Title: At5g52780 (Uncharacterized protein PAM68-like) in Arabidopsis thaliana

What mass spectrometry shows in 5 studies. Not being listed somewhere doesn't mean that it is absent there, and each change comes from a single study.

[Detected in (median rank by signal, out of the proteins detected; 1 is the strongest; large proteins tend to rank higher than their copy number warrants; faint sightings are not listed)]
  whole plant  rank 2900 of 10000 (1 study)
  seedling  rank 2400 of 4900 (3 studies, 1800 to 2700)

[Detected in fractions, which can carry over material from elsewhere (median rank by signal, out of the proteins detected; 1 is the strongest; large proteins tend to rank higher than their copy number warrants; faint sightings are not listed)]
  shoot, thylakoids  rank 340 of 2600 (1 study)